Oryctolagus cuniculus HSPH1 – Heat shock 110 kDa protein

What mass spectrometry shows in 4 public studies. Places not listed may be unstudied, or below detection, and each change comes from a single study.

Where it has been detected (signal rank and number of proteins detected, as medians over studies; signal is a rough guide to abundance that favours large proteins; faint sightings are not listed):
seminal plasma | #110 of 460 (1 study)
heart left ventricle | #580 of 4300 (1 study)

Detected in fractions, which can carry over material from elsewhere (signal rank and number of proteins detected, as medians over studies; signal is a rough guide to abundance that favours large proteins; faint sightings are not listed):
brain, extracellular vesicles | #71 of 1600 (1 study)
sperm, membranes | #100 of 680 (1 study)

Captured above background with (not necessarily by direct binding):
anti-FLAG pull-downs from rabbit RK-13 cells transfected with FLAG-tagged proteins | FLAG-p23 pull-down vs FLAG-GFP pull-down | 9.2x (n=3)